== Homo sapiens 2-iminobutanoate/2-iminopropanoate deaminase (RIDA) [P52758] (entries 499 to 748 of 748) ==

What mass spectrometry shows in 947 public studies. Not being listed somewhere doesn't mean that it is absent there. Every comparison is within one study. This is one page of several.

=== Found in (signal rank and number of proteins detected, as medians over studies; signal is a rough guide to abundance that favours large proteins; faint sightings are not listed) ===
- GSC456 glioblastoma stem cells; no. 4100 of 7000 (1 study)
- SK-MEL-28 cells; no. 5100 of 11000 (1 study)
- GAMG cells; no. 4100 of 7000 (2 studies, 3800 to 4500)
- RS4;11 cells; no. 3800 of 5800 (1 study)
- fibroblasts (Homo sapiens with human cytomegalovirus); no. 4100 of 6600 (1 study)
- iPSC-derived astrocytes (Homo sapiens with JC polyomavirus); no. 4400 of 7600 (1 study)
- hESC-derived organoids; no. 4300 of 7200 (1 study)
- kidney endothelial cells; no. 4700 of 8500 (1 study)
- U2OS cells; no. 4500 of 8000 (5 studies, 3100 to 5300)
- A549-hACE2 cells; no. 4100 of 6700 (1 study)
- VCaP cells; no. 4000 of 6300 (2 studies, 3500 to 4500)
- A549-ACE2 cells (Homo sapiens with Severe acute respiratory syndrome-related coronavirus); no. 3800 of 5700 (1 study)
- JeKo-1 cells; no. 3800 of 5500 (1 study)
- A549-hACE2 cells (Homo sapiens with Severe acute respiratory syndrome coronavirus 2); no. 4200 of 6700 (1 study)
- K029A cells; no. 4000 of 6300 (1 study)
- HEL cells; no. 3800 of 5500 (1 study)
- luminal progenitor cells; no. 3900 of 5800 (1 study)
- T-ALL cells; no. 4400 of 7500 (1 study)
- HUVEC; no. 4500 of 7500 (4 studies, 3000 to 4900)
- vertebra; no. 3900 of 5700 (1 study)
- Panc-1 cells; no. 4200 of 6600 (5 studies, 2700 to 4700)
- TEX cells; no. 4300 of 6800 (1 study)
- PL-21 cells; no. 4000 of 5700 (1 study)
- BJ-5ta cells; no. 4200 of 6400 (1 study)
- NB4 cells; no. 4100 of 6000 (1 study)
- cultured cancer cells; no. 4900 of 8300 (1 study)
- D283 Med cells; no. 5200 of 9600 (1 study)
- PEO1 cells; no. 4300 of 6300 (1 study)
- cervical squamous cell carcinoma cells; no. 4300 of 6300 (1 study)
- LS180 cells; no. 5600 of 11000 (1 study)
- ovarian clear cell carcinoma cells; no. 4300 of 6100 (1 study)
- Flp-In T-REx 293 cells; no. 5100 of 8300 (1 study)
- Ishikawa cells; no. 4700 of 6800 (1 study)
- OV231 cells; no. 4800 of 7200 (1 study)
- SEM cells; no. 5100 of 8100 (1 study)
- lentoid bodies; no. 5400 of 8700 (1 study)
- OCI-Ly1 cells; no. 5400 of 7900 (1 study)

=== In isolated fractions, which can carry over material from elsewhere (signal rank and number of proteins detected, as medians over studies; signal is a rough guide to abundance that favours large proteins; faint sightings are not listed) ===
- liver, S9 fraction; no. 11 of 850 (1 study)
- liver, RIPA-soluble fraction; no. 46 of 2200 (1 study)
- primary hepatocytes, culture medium; no. 42 of 870 (1 study)
- substantia nigra, neuromelanin granules; no. 100 of 1800 (1 study)
- liver, mitochondria; no. 65 of 520 (1 study)
- HepaRG cells, culture medium; no. 88 of 640 (1 study)
- liver, RIPA-insoluble fraction; no. 160 of 1600 (1 study)
- K562 cells, mitochondria soluble fraction; no. 210 of 2200 (1 study)
- liver, low-speed pellet; no. 280 of 3600 (1 study)
- liver, microsomes; no. 330 of 3800 (1 study)
- hippocampus, lysis buffer extract; no. 400 of 4300 (1 study)
- glomerulus, cellular fraction; no. 330 of 2300 (1 study)
- angular gyrus, sarkosyl-insoluble fraction; no. 520 of 4000 (1 study)
- substantia nigra, synaptosomes; no. 310 of 1100 (1 study)
- HEK293T cells, mitochondria; no. 510 of 2700 (2 studies, 420 to 600)
- kidney tubulointerstitium, cellular fraction; no. 430 of 2000 (1 study)
- urine, extracellular vesicles; no. 430 of 1800 (2 studies, 190 to 680)
- HD-MB03 cells, nucleus; no. 480 of 2200 (1 study)
- HEK293 cells, mitochondria; no. 810 of 4900 (2 studies, 760 to 860)
- retina, lysis buffer extract; no. 780 of 4400 (1 study)
- white matter, extracellular vesicles; no. 730 of 3500 (1 study)
- LoVo cells, culture medium; no. 620 of 2100 (1 study)
- retina, RIPA buffer extract; no. 990 of 4600 (1 study)
- SW480 cells, culture medium; no. 1100 of 5100 (1 study)
- hippocampus, RIPA buffer extract; no. 980 of 4200 (1 study)
- K562 cells, mitochondria insoluble fraction; no. 790 of 2700 (1 study)
- angular gyrus, Sarkosyl-soluble fraction; no. 1000 of 4000 (1 study)
- IMR-90 cells, soluble fraction; no. 1400 of 7100 (1 study)
- HEK293F cells, cytoplasm; no. 1600 of 5700 (1 study)
- NGP cells, plasma membrane; no. 1600 of 5500 (1 study)
- engineered vascular tissue, soluble extract; no. 2400 of 8100 (1 study)

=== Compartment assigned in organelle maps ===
- mitochondrion; Flp-In 293 cells, MRC-5 cells, fibroblasts, HEK293 cells, SGBS adipocytes, A549 cells

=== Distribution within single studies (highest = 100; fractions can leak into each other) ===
- HCC1569 cells 100, MCF7 cells 67, HCC1937 cells 66, LCC2 cells 64, down to SK-BR-3 cells 30
- HCC1419 cells 100, T47D cells 37, MCF7 cells 35, HCC38 cells 33, down to BT-20 cells 22
- HCC1937 cells 100, HCC2157 cells 55, HCC1599 cells 54, BT-549 cells 40, down to MDA-MB-231 cells 25
- hepatocytes 100, Kupffer cells 2, hepatic stellate cells 1, liver sinusoidal endothelial cells 1
- embryoid bodies 100, induced pluripotent stem cells 83, foreskin fibroblasts 39
- RKO cells 100, induced pluripotent stem cells 60, HT-29 cells 53
- embryoid bodies 100, embryonic stem cells 89, foreskin fibroblasts 43
- embryonic stem cells 100, embryoid bodies 86, foreskin fibroblasts 55
- HCC1937 cells 100, T47D cells 66, MCF7 cells 64, MDA-MB-415 cells 7, down to BT-20 cells 6
- SIG-M5 cells 100, KG-1 cells 95, MOLM-13 cells 92, KG-1a cells 83, down to THP-1 cells 9
- SH-4 cells 100, SK-MEL-3 cells 97, G-361 cells 93, RPMI-7951 cells 89, down to SK-MEL-1 cells 37
- COG-LL-356h cells 100, MN-60 cells 85, Kasumi-10 cells 82, KARPAS-45 cells 76, down to PEER cells 22
- KYSE-270 cells 100, COR-L24 cells 61, TT cells 39, SU.86.86 cells 33
- induced pluripotent stem cells 100, iPSC-derived endothelial cells 32, HUVEC 31
- HEK293T cells 100, CAL-33 cells 97, SK-N-AS cells 84, Jurkat cells 39
- adipocytes 100, white adipose tissue 59, stromal vascular fraction 14
- HuH-1 cells 100, Huh7 cells 56, Hep3B cells 30, PH5CH hepatocytes 25, down to SNU-387 cells 10
- MCF7 cells 100, A431 cells 67, NCI-H2030 cells 47, K562 cells 41, down to SK-MEL-147 cells 13
- MIA PaCa-2 cells 100, AsPC-1 cells 94, HPAC cells 68, Panc 10.05 cells 50, down to PANC-1 cells 30
- K562 cells 100, RKO cells 81, LNCaP cells 65, HepG2 cells 35, down to U2OS cells 8
- HuH-1 cells 100, PH5CH-LTm cells 71, PH5CM-LTb1 cells 64, Huh7 cells 56, down to SNU-387 cells 10
- NCI-H1437 cells culture medium 100, NCI-H1975 cells culture medium 51, NCI-H23 cells culture medium 23
- A2780 cells 100, NIH:OVCAR-3 cells 71, KURAMOCHI cells 61, IGROV1 cells 54, down to OVSAHO cells 17
- fractions of neural stem cells: cytosol 100, whole 86, nucleus 24
- MCF10A cells 100, BT-549 cells 72, MDA-MB-231 cells 25
- fractions of MDA-MB-231 cells: motile vesicles 100, blebbisomes 46, large extracellular vesicles 15, small extracellular vesicles 2

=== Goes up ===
- 6 Gy irradiation (48 h) vs untreated, in PBRM1 knockout cells — human 1BR3-hTERT immortalized fibroblasts — 1.4× (n=2)
- long-term zinc treatment vs untreated — human 22Rv1 prostate cancer cells — 2.2× (n=3)
- PeS-9 (4 µM, 48 h) vs DMSO vehicle — human 22Rv1 prostate cancer cells — quantified only in PeS-9 48 h (n=3)
- 22Rv1 prostate cancer cells vs benign RWPE-1 cells, both in MEM — human 22Rv1 prostate cancer cells vs human RWPE-1 benign prostate epithelial cells — 1.6× (n=3)
- dBET6-resistant vs parental — human A1847 ovarian cancer cells — 1.8× (n=4)
- thalidomide-degrader-resistant vs parental — human A1847 ovarian cancer cells — 2× (n=4)
- PR8 wild-type influenza A virus infection vs mock — human A549 cells — 2.2× (n=6)
- PR8 virus with NS1 F103/M106 infection vs mock — human A549 cells — 2× (n=6)
- RTCB knockout vs non-targeting control, both pre-treated with interferon alpha — human A549 lung adenocarcinoma cells pre-treated with interferon alpha — 1.5× (n=4)
- interferon alpha (500 U/mL, 16 h) vs untreated, in eGFP-expressing cells — human A549 cells with doxycycline-induced expression of a V5-tagged protein — 1.7× (n=3)
- EBV infection (14 days) vs uninfected — primary B cells isolated from human peripheral blood and cultured — 1.6× (n=3)
- EBV infection (28 days) vs uninfected — primary B cells isolated from human peripheral blood and cultured — 2.1× (n=3)
- adipogenic differentiation (14 days) vs undifferentiated — human bone marrow-derived mesenchymal stromal cells expanded in culture — 4.8× (n=5)
- directed maturation protocol vs serum-free protocol — human pluripotent stem cell-derived cardiac organoids — 1.6× (n=4)
- day 120 vs day 0 of differentiation — human cerebral organoids derived from stem cells — 1.4× (n=4)
- cortical organoids (IDMA medium) vs undifferentiated iPSCs — 10-week cortical organoids differentiated from human induced pluripotent stem cells vs human induced pluripotent stem cells (UCLiOO017-A-1 line) — 1.6× (n=3)
- p53 and p62 double knockdown vs control shRNA — cultured human cancer cells carrying mutant p53 R273H — 1.7× (n=2)
- conversion into adipocyte-like cells vs non-converted fibroblasts — normal human dermal fibroblasts cultured in vitro — 1.9× (n=6)
- 14 days of differentiation (PBS) vs undifferentiated — human neural stem cells differentiated in culture for 14 days vs human neural stem cells in culture — 1.5× (n=3)
- 30 days of differentiation vs undifferentiated stem cells — human neocortex-derived neuroepithelial stem cell cultures — 5.9× (n=3)
- 60 days of differentiation vs undifferentiated stem cells — human neocortex-derived neuroepithelial stem cell cultures — 6.8× (n=3)
- 90 days of differentiation vs undifferentiated stem cells — human neocortex-derived neuroepithelial stem cell cultures — 7.8× (n=3)
- 120 days of differentiation vs undifferentiated stem cells — human neocortex-derived neuroepithelial stem cell cultures — 6.3× (n=2)
- rosiglitazone vs solvent control — adipocytes differentiated in culture from stromal vascular fraction cells of human subcutaneous adipose tissue — 3.7× (n=7)
- invasive carcinoma vs FOXJ1-negative epithelium — laser-microdissected epithelial cells from human fallopian tube lesions and high-grade serous carcinoma — 1.9× (n=6)
- 5 µM FRB56 vs untreated — patient-derived GNS166 glioma stem cells cultured as adherent neural stem cell cultures — 1.7× (n=4)
- hydrocortisone (2.75 µM, 48 h) vs vehicle — human H1944 lung adenocarcinoma cells grown after hormone deprivation — 2.5× (n=3)
- gefitinib-resistant HCC827/GR vs parental HCC827 — human HCC827 lung adenocarcinoma cells — 3.7× (n=3)
- CB093 (24 h) vs DMSO — human HCT-116 colon cancer cells — 1.5× (n=4)
- YME1L siRNA vs control siRNA, in wild type — mitochondria isolated from human HEK293 cells — 1.8× (n=3)
- hypoxia (1% O2, 1 week) vs normoxia (21% O2) — human HEK293 wild-type cells — 1.6× (n=3)
- PNPLA3-I148M vs wild-type PNPLA3 — human Hep3B hepatoma cells with endogenous PNPLA3 (HiBiT-tagged) — 1.6× (n=8)
- day 12 of HC3X differentiation vs day 0 undifferentiated — human induced pluripotent stem cells undergoing hepatogenic differentiation — 3.6× (n=4)
- day 20 of HC3X differentiation vs day 0 undifferentiated — human induced pluripotent stem cells undergoing hepatogenic differentiation — 4.8× (n=4)
- narciclasine (24 h) vs DMSO — human HMC3 microglial cells — 1.7× (n=3)
- Torin2 (24 h) vs DMSO — human HMC3 microglial cells — 1.5× (n=3)
- ionizing radiation-induced senescence vs proliferating cells — human hTERT RPE-1 retinal pigment epithelial cells — 2× (n=4)
- Zika virus infection vs mock, in empty-vector control cells — human Huh7.5 hepatoma cells transduced with lentivirus — 1.6× (n=4)
- dengue virus 2 infection vs mock, in empty-vector control cells — human Huh7.5 hepatoma cells transduced with lentivirus — 1.7× (n=5)
- replicative senescent vs proliferative, both ATP-supplemented — NP-40-soluble fraction of human IMR90 lung fibroblasts — 1.8× (n=4)
- Inflachromene (5 days) vs untreated — proliferative early-passage human IMR90 lung fibroblasts — 1.7× (n=3)
- replicative senescence vs proliferative cells — human IMR90 lung fibroblasts — 1.6× (n=4)
- induced hepatocytes vs iPSCs, both control — induced hepatocytes differentiated from human iPSCs in culture vs human induced pluripotent stem cells — 2× (n=5)
- FAM134A/B/C, TEX264 and CCPG1 quintuple knockout vs wild type — day-12 induced neurons derived from human H9 embryonic stem cells — 1.6× (n=3)
- CCPG1 loss added to FAM134A/B/C and TEX264 quadruple knockout (quintuple vs quadruple knockout) — day-12 induced neurons derived from human H9 embryonic stem cells — 1.4× (n=3)
- 9 days of differentiation vs undifferentiated iPSCs — human iPSC-derived NGN2-induced glial-free excitatory neurons (igNeurons) differentiated from iPSCs — 2.8× (n=3)
- differentiation day 3 (72 h) vs proliferating myoblasts (day -1) — immortalized human KM155C25 skeletal muscle satellite cells — 1.3× (n=3)
- differentiation day 4 (96 h) vs proliferating myoblasts (day -1) — immortalized human KM155C25 skeletal muscle satellite cells — 1.4× (n=3)
- hepatocellular carcinoma vs intrahepatic cholangiocarcinoma on normal liver — fresh-frozen tumour tissue from patients with liver or bile duct cancers — 5.5× (n=6)
- LNCaP prostate cancer cells vs benign RWPE-1 cells, both in MEM — human LNCaP prostate cancer cells vs human RWPE-1 benign prostate epithelial cells — 2.2× (n=3)
- long-term estrogen-deprived (LTED) vs parental, both serum-starved and unstimulated — human MCF7 breast cancer cells — 2.2× (n=3)
- tamoxifen-resistant (TAMR) vs parental, both serum-starved and unstimulated — human MCF7 breast cancer cells — 2.5× (n=3)
- long-term estrogen-deprived (LTED) cells in their own estrogen-free medium vs parental cells in normal medium — human MCF7 breast cancer cells — 1.8× (n=3)
- tamoxifen-resistant (TAMR) cells with 4-hydroxytamoxifen vs parental cells in normal medium — human MCF7 breast cancer cells — 2.3× (n=3)
- long-term estrogen deprivation vs parental regular medium — human MCF7 breast cancer cells — 1.8× (n=3)
- palbociclib (7 days) vs DMSO, serum-free medium for the last 24 h — human MDA-MB-231 breast cancer cells — 1.4× (n=3)
- radioresistant vs parental (radiosensitive) — human MDA-MB-231 triple-negative breast cancer cells — 1.6× (n=3)
- E14 (1 µM, 18 h) vs DMSO — human MM.1S multiple myeloma cells — 2.1× (n=4)
- ALKAL2 with lorlatinib vs ALKAL2 alone, 24 h — human NB1 neuroblastoma cells — 1.4× (n=2)
- doxycycline-induced CDS2 knockout vs DMSO vehicle — human OMM2.5 uveal melanoma cells expressing Cas9 with a doxycycline-inducible CDS2 sgRNA — 1.4× (n=3)
- RMC-7977 (168 h) vs DMSO — human PANC-1 pancreatic cancer cells — 2.1× (n=3)
- 5 uM brequinar (7 days) vs DMSO — human PaTu-8902 pancreatic cancer cells — 1.3× (n=3)
- 5 uM brequinar (24 h) vs DMSO — human PaTu-8988T pancreatic cancer cells — 1.4× (n=3)
- erythrocytes vs circulating reticulocytes — human erythrocytes isolated from peripheral blood vs human circulating reticulocytes isolated from peripheral blood — 3× (n=4)
- day 8 vs day 0 of neuronal induction, 2D culture — human ReNcell neural stem cells differentiated into neurons — 2× (n=2)
- day 18 vs day 0 of neuronal induction, 2D culture — human ReNcell neural stem cells differentiated into neurons — 3.6× (n=2)
- day 18 vs day 0 of neuronal induction, 3D culture — human ReNcell neural stem cells differentiated into neurons — 1.5× (n=2)
- 10 µM TBBPA vs DMSO (8 days) — in vitro differentiated human SGBS adipocytes — 2.2× (n=4)
- 10 µM TBBPS vs DMSO (8 days) — in vitro differentiated human SGBS adipocytes — 1.8× (n=4)
- 10 µM TCBPA vs DMSO (8 days) — in vitro differentiated human SGBS adipocytes — 1.7× (n=4)
- differentiation for 10 days vs undifferentiated, wild type — human SH-SY5Y neuroblastoma cells — 2.2× (n=3)
- abrocitinib 4 weeks vs before treatment, lesional skin — skin tape strips from adults with moderate-to-severe atopic dermatitis, abrocitinib arm — 3.3× (n=11)
- oxaliplatin vs untreated, both with OGT knockdown — human SW620 colorectal cancer cells — 9.1× (n=3)
- early-onset Alzheimer's disease vs age-matched cognitively unimpaired younger controls — post-mortem middle temporal lobe grey matter from human donors — 2.5× (n=11)
- Sertoli cell only syndrome vs obstructive azoospermia with normal spermatogenesis — formalin-fixed paraffin-embedded testis biopsies from men with azoospermia — 1.7× (n=9)
- 39 °C vs 37 °C in non-silencing control cells — human U-2 OS osteosarcoma cells — quantified only in control 39 °C (n=4)
- TA shRNA knockdown vs no knockdown, both with doxycycline for 9 days — human WaGa Merkel cell carcinoma cells — 3.2× (n=3)
- aging vs control — human WI-38 fibroblast cells — 1.5×

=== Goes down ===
- TYW2 knockout vs wild type — human A375 melanoma cells — 1.8× (n=6)
- NS1 G184R vs NS1 G184 virus (F103/M106 background) — human A549 cells — 1.5× (n=6)
- doxycycline-induced EWSR1-FLI1 knockdown vs untreated — human A673 Ewing sarcoma cells with doxycycline-inducible EWSR1-FLI1 shRNA — 1.8× (n=3)
- term vs second trimester gestation — extracellular vesicles isolated from human amniotic fluid — 2.4× (n=6)
- 1% O2 vs 20% O2 for 7 days — primary human coronary artery endothelial cells cultured for 7 days — 1.6× (n=5)
- doxycycline-induced EWSR1-FLI1 knockdown vs untreated — human EW-1 Ewing sarcoma cells with doxycycline-inducible EWSR1-FLI1 shRNA — 2× (n=3)
- MRPS31 knockout vs wild type — human HEK293 cells — 1.9× (n=4)
- GTPBP8 knockout vs wild type — mitochondria isolated from human HEK293 cells — 2.9× (n=3)
- COX6B1 knockout vs wild type — human HEK293 cells — 1.8× (n=3)
- HNF4A DNA-binding domain deletion vs wild type, at day 16 — immature hepatocytes (day 16 of differentiation) derived from human embryonic stem cells — 1.7× (n=4)
- serum-free substitute vs fetal bovine serum at seeding, 1 week culture — 3D spheroids of primary human hepatocytes — 1.6× (n=4)
- Ngn2-induced neurons (18 days) vs hiPSCs — human hiPSC-derived Ngn2-induced neurons vs human hiPSCs — 5× (n=2)
- day 6 vs day 0 of neuronal differentiation — H9 human embryonic stem cells differentiating into induced neurons by NGN2 induction — 1.6× (n=2)
- day 8 vs day 0 of neuronal differentiation — H9 human embryonic stem cells differentiating into induced neurons by NGN2 induction — 1.9× (n=2)
- day 10 vs day 0 of neuronal differentiation — H9 human embryonic stem cells differentiating into induced neurons by NGN2 induction — 2.2× (n=2)
- day 12 vs day 0 of neuronal differentiation — H9 human embryonic stem cells differentiating into induced neurons by NGN2 induction — 2.8× (n=2)
- day 7 of neuronal induction vs undifferentiated iPSCs — human iPSC-derived cells carrying doxycycline-inducible NGN2, cultured feeder-free — 1.7× (n=3)
- day 14 of neuronal induction vs undifferentiated iPSCs — human iPSC-derived cells carrying doxycycline-inducible NGN2, cultured feeder-free — 1.9× (n=3)
- iPSC-derived endothelial cells (day 21) vs undifferentiated iPSCs — human iPSC-derived endothelial cells vs human induced pluripotent stem cells — 3.1× (n=3)
- day 17 of differentiation vs day 0 — human induced pluripotent stem cells differentiated into keratinocytes in culture — 2.6× (n=5)
- passage 0 vs day 17 of differentiation — human induced pluripotent stem cells differentiated into keratinocytes in culture — 1.5× (n=5)
- day 7 of neuronal differentiation vs undifferentiated iPSCs — human KOLF2.1J iPSCs differentiated into neurons in culture — 1.9× (n=5)
- day 28 of neuronal differentiation vs undifferentiated iPSCs — human KOLF2.1J iPSCs differentiated into neurons in culture — 1.5× (n=5)
- day 4 of differentiation vs day 0 iPSCs — human Ff-I01 iPSCs differentiated into hepatocyte-like cells in 2D culture — 2.2× (n=2)
- day 7 of differentiation vs day 0 iPSCs — human Ff-I01 iPSCs differentiated into hepatocyte-like cells in 2D culture — 2.9× (n=3)
- day 9 of differentiation vs day 0 iPSCs — human Ff-I01 iPSCs differentiated into hepatocyte-like cells in 2D culture — 3.6× (n=3)
- day 11 of differentiation vs day 0 iPSCs — human Ff-I01 iPSCs differentiated into hepatocyte-like cells in 2D culture — 2.5× (n=3); this study has 3 more such comparisons
- chromophobe renal cell carcinoma tumour vs adjacent healthy kidney tissue — adjacent non-tumour kidney tissue from patients with chromophobe renal cell carcinoma — 14× (n=10)
- diabetic kidney disease vs non-diseased kidney — formalin-fixed paraffin-embedded kidney explant tissue from humans — 1.8× (n=5)
- day 34 vs day 22 of differentiation — kidney organoids differentiated from human induced pluripotent stem cells — 2.3× (n=3)
- hepatocellular carcinoma tumor vs adjacent non-tumor tissue — liver tissue from patients with hepatocellular carcinoma — 5.3× (n=124)
- hepatocellular carcinoma tumor vs matched adjacent non-tumor tissue — liver tissue of hepatocellular carcinoma patients — 2.2× (n=8)
- lymphocyte-rich hepatocellular carcinoma vs adjacent normal tissue — formalin-fixed paraffin-embedded liver tissue from patients with hepatocellular carcinoma — 2.4× (n=13)
- hepatocellular carcinoma tumor vs adjacent non-tumorous liver — immune cell-depleted cell pellets (tumor, hepatocyte and stromal cells) from liver tissue of patients with hepatocellular carcinoma — 1.8× (n=29)
- severe alcohol-related hepatitis vs healthy liver — RIPA-soluble protein fraction of human liver tissue — 3.1× (n=11)
- alcohol-related cirrhosis vs healthy liver — RIPA-soluble protein fraction of human liver tissue — 1.6× (n=11)
- severe alcohol-related hepatitis vs alcohol-related cirrhosis — RIPA-soluble protein fraction of human liver tissue — 1.7× (n=12)
- severe alcohol-related hepatitis vs healthy liver — RIPA-insoluble protein fraction of human liver tissue — 3.5× (n=11)
- hepatocellular carcinoma vs healthy liver — liver biopsies from adults — 7.1× (n=3)
- 10 nM R1881 vs ethanol vehicle — human LNCaP cells grown in charcoal-stripped serum medium — 1.6× (n=3)
- day 15 of differentiation vs day 0, wild type — human LUHMES cells differentiated towards neurons in culture — 3.4× (n=3)
- co-culture with neural progenitor cells vs spheroids alone — human MCF-7 breast cancer cells FACS-sorted from 3D spheroids — 1.4× (n=4)
- MDA-MB-231 triple-negative breast cancer cells vs non-tumorigenic MCF-10A cells — human MDA-MB-231 breast cancer cells vs human MCF-10A breast epithelial cells — 3.5× (n=9)
- pancreatic ductal adenocarcinoma vs normal — formalin-fixed paraffin-embedded pancreas tissue from people — 2.2× (n=9)
- signet ring carcinoma cells vs non-cancerous epithelial cells — laser-microdissected cells from formalin-fixed prostate tissue of a patient with signet ring cell carcinoma — 2.5× (n=3)
- 48 h after enzymatic dissociation vs undissociated monolayer — human induced pluripotent stem cell-derived retinal pigment epithelium monolayers — 1.5× (n=3)
- prostratin vs untreated — human U1 promonocytic cells latently infected with HIV-1 — 1.5× (n=3)

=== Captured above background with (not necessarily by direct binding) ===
- anti-BOLL pull-down vs IgG control pull-down — immunoprecipitates from oocyte-like cells differentiated from human H9 embryonic stem cells with BMP4 and BOLL overexpression — 6× (n=2)

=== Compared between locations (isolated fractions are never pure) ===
- late vs early endosomes, infected without amphotericin B — Homo sapiens A549 cells — 2.2× higher (n=3)
- primary adipocytes vs stromal vascular fraction — Homo sapiens — 6.7× higher (n=7)
- density fraction 4 (endo-lysosomal-enriched EVs) vs fraction 1 (plasma membrane-enriched EVs) — extracellular vesicles isolated by density gradient from postmortem brain tissue of individuals with Alzheimer's disease — 1.9× lower (n=8)
- membrane/organelle fraction vs cytosol, resting cells — Homo sapiens CD4+ T cells — 1.9× higher (n=3)
- isolated cerebral vessels vs bulk cortical tissue — cortical brain tissue of healthy adult humans — 22× lower (n=4)
- supermeres vs extracellular vesicle pellet, 3D culture — conditioned medium of human DiFi colorectal cancer cells — quantified only in Supermere 3D (n=3)
- fibroblasts vs iPSCs — Homo sapiens — 2.1× lower (n=3)
- foreskin fibroblasts vs H9 embryonic stem cells — Homo sapiens — 2.1× lower (n=3)
- foreskin fibroblasts vs HS980 embryonic stem cells — Homo sapiens — 1.8× lower (n=3)
- nuclear fraction vs cytoplasmic fraction — Homo sapiens HEK293F cells — quantified only in cytoplasm input (n=4)
- hepatic stellate cells vs hepatocytes — Homo sapiens — 700× lower (n=3)
- Huh-7 Lunet hepatoma cells vs HEK293 cells — Homo sapiens — 1.6× higher (n=4)
- HUVECs vs iPSCs — Homo sapiens — 3.2× lower (n=3)
- KURAMOCHI vs OVSAHO cells — Homo sapiens — 3.4× higher (n=6)
- liver sinusoidal endothelial cells vs hepatocytes — Homo sapiens — 1500× lower (n=3)
- MCF-7 vs HEK293 cells — Homo sapiens — 7.2× higher (n=3)
- MoVes vs small EVs — extracellular vesicles from human MDA-MB-231 breast cancer cells — 40× higher (n=3)
- nucleus vs whole cell input — human neural stem cells — 3.3× lower (n=4)
- nucleus vs cytosol — human neural stem cells — 4.2× lower (n=4)
- hSYN1::dTomato+ neurons vs SOX2::EGFP+ progenitors at day 40 — Homo sapiens — 1.8× lower (n=3)
- hSYN1::dTomato+ neurons vs SOX2::EGFP+ progenitors at day 60 — Homo sapiens — 1.6× lower (n=3)
- hSYN1::dTomato+ neurons vs SOX2::EGFP+ progenitors at day 90 — Homo sapiens — 1.6× lower (n=3)
- hSYN1::dTomato+ neurons vs SOX2::EGFP+ progenitors at day 120 — Homo sapiens — 1.4× lower (n=3)
- islets vs exocrine tissue, non-pregnant — Homo sapiens — 2× lower (n=6)
- RKO cells vs iPSCs — Homo sapiens — 1.7× higher (n=3)
- fibroblast-like synoviocytes vs mesenchymal stromal cells — Homo sapiens — 2.4× higher (n=5)
- whole adipose tissue vs stromal vascular fraction — Homo sapiens — 4.3× higher (n=7)

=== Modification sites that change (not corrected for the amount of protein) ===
- S136 phosphorylation (P52758): 10% serum (10 min) vs untreated — human DLD-1 cells — 1.7× lower (n=4)
- S136 phosphorylation (P52758): 10% serum (10 min) vs untreated — human MIA PaCa-2 cells — 14× lower (n=4)